# Arabidopsis thaliana PAP6 – Plastid-lipid-associated protein 6, chloroplastic

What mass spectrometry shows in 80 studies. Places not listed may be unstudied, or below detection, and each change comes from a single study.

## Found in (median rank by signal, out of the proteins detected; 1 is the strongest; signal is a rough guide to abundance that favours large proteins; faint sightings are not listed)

- mature pollen [rank 28 of 3700 (1 study)]
- leaf epidermis (Arabidopsis thaliana with Fusarium graminearum) [rank 130 of 3600 (1 study)]
- leaf epidermis [rank 150 of 3700 (1 study)]
- seed [rank 97 of 1400 (3 studies, 70 to 430)]
- seedling (Arabidopsis thaliana with Actinacidiphila cocklensis) [rank 160 of 2400 (1 study)]
- seedling (Arabidopsis thaliana with Actinacidiphila bryophytorum) [rank 170 of 2400 (1 study)]
- leaf [rank 220 of 2100 (17 studies, middle half 170 to 280)]
- rosette [rank 250 of 2700 (4 studies, 130 to 380)]
- shoot [rank 360 of 4100 (6 studies, 76 to 630)]
- seedling [rank 390 of 3800 (20 studies, middle half 190 to 680)]
- whole plant [rank 550 of 4600 (5 studies, 190 to 1800)]
- leaf trichomes [rank 320 of 940 (1 study)]
- cell suspension culture [rank 780 of 4800 (1 study)]
- cultured cells [rank 1000 of 3500 (3 studies, 900 to 1200)]
- dry seed [rank 1200 of 2800 (1 study)]
- root [rank 2500 of 5700 (6 studies, 710 to 3400)]

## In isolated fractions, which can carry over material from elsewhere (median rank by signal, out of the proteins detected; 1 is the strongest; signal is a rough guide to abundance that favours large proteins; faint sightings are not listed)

- shoot, thylakoids [rank 69 of 2600 (1 study)]
- leaf, thylakoid membranes [rank 58 of 1100 (3 studies, 45 to 70)]
- leaf, chloroplasts [rank 70 of 1400 (1 study)]
- leaf, lipid droplets [rank 29 of 140 (1 study)]
- leaf, soluble fraction [rank 120 of 2000 (2 studies, 66 to 180)]
- hypocotyl, membranes [rank 83 of 910 (1 study)]
- seed, monosomes [rank 220 of 6300 (1 study)]
- seed, polysomes [rank 220 of 5300 (1 study)]
- leaf, ammonium sulfate fraction [rank 150 of 1300 (1 study)]
- chloroplasts [rank 200 of 2000 (2 studies, 26 to 380)]
- thylakoid, stroma lamellae [rank 99 of 410 (1 study)]
- leaf, cell wall [rank 250 of 2300 (1 study)]
- leaf, membranes [rank 440 of 2600 (1 study)]
- inflorescence, nuclei-enriched extract [rank 640 of 3200 (1 study)]
- cell suspension culture, soluble fraction [rank 910 of 6000 (1 study)]

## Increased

- Cvi-0 vs Col-0, imbibed seeds, monosomal fraction [seeds of Arabidopsis thaliana accession Cvi-0 vs seeds of Arabidopsis thaliana accession Col-0]: 2x (n=3)
- 24 h white light vs 0 h (etiolated) [whole seedlings of Arabidopsis thaliana Col-0 grown 3 days in the dark]: 1.7x (n=3)
- 48 h white light vs 0 h (etiolated) [whole seedlings of Arabidopsis thaliana Col-0 grown 3 days in the dark]: 2.2x (n=3)
- 72 h white light vs 0 h (etiolated) [whole seedlings of Arabidopsis thaliana Col-0 grown 3 days in the dark]: 3.1x (n=3)
- 96 h white light vs 0 h (etiolated) [whole seedlings of Arabidopsis thaliana Col-0 grown 3 days in the dark]: 3.5x (n=3)
- light-grown vs dark-grown [Arabidopsis thaliana cell suspension cultures]: 3.3x (n=4)

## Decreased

- phosphate vs phosphate-starved [Arabidopsis thaliana suspension cell cultures]: 1.9x (n=4)
- phosphate vs phosphite [Arabidopsis thaliana suspension cell cultures]: 1.5x (n=4)
- cold (5 °C, 7 days) in the dark vs 20 °C at standard light, both with dexamethasone [leaves of hydroponically grown Arabidopsis thaliana plants carrying dexamethasone-inducible Agrobacterium ipt (DEX:IPT)]: 1.5x
- 10 mM KNO3 vs 1 mM KNO3, in anac mutant [roots of 11-day-old Arabidopsis thaliana seedlings]: 2.7x (n=3)
- gun1-101 clpc1 double mutant (20 days) vs wild type (11 days) [seedlings of Arabidopsis thaliana Col-0]: 1.6x (n=3)
- lincomycin vs untreated, in Col-0 [6-day-old Arabidopsis thaliana Col-0 seedlings]: 3.3x (n=3)
- proUBQ10::sfGFP-MfnG (OMY-producing) vs wild type [shoots of 14-day-old Arabidopsis thaliana seedlings grown on MS Gelzan plates]: 1.7x (n=3)
- nitrogen starvation vs control with nitrogen [Arabidopsis thaliana Col-0 plants]: 1.5x (n=4)

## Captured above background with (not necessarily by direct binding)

- GFP-FREE1 pull-down vs GFP alone [anti-GFP pull-downs from Arabidopsis thaliana seedlings]: quantified only in GFP-FREE1 (n=3)